== Slc25a44 (Solute carrier family 25, member 44), Rattus norvegicus [D3ZSN7] ==

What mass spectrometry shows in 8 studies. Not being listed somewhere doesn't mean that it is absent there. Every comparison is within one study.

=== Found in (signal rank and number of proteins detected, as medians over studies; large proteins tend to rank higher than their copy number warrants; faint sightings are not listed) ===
- liver — #3000 of 5900 (2 studies)
- kidney tubules — #3600 of 5900 (1 study)
- heart — #3900 of 6700 (1 study)
- frontal cortex — #3900 of 6700 (1 study)
- hippocampus — #4600 of 8500 (2 studies, 3500 to 5700)

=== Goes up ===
- 7-day myotubes vs undifferentiated myoblasts [membrane-enriched fraction of rat L6 myoblast cell line differentiated into myotubes]: 1.3× (n=3)